Title: Small ribosomal subunit protein bS18A (rpsR1) in Mycolicibacterium smegmatis [A0R549]

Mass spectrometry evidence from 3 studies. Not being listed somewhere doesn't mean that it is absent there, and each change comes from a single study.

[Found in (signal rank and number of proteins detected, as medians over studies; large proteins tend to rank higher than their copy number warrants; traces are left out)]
cultured cells | no. 520 of 3600 (3 studies, 260 to 940)

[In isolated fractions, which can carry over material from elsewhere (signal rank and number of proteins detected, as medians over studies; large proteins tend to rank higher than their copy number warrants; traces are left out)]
cultured cells, ribosomes | no. 260 of 3100 (1 study)

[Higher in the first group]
zinc-limited vs zinc-replete medium [Mycolicibacterium smegmatis mc2155 wild-type cultures]: 70× (n=3)
altRP complement vs ΔaltRP mutant, both zinc-limited [Mycolicibacterium smegmatis mc2155 altRP deletion mutant complemented with altRP in trans cultures vs Mycolicibacterium smegmatis mc2155 altRP operon deletion mutant cultures]: quantified only in Complement zinc-limited (n=3)

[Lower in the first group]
ΔaltRP mutant vs wild type, both zinc-limited [Mycolicibacterium smegmatis mc2155 altRP operon deletion mutant cultures vs Mycolicibacterium smegmatis mc2155 wild-type cultures]: quantified only in WT zinc-limited (n=3)
ΔaltRP deletion vs ΔaltRP complemented with the altRP operon, zinc-limited [cell lysates of Mycolicibacterium smegmatis mc2155 cultured in Sauton's medium without zinc supplementation]: quantified only in complemented (n=5)
ΔaltRP deletion vs ΔaltRP complemented with the altRP operon, zinc-limited [ribosomes purified by sucrose cushion from Mycolicibacterium smegmatis mc2155 cultured in Sauton's medium without zinc supplementation]: 150× (n=5)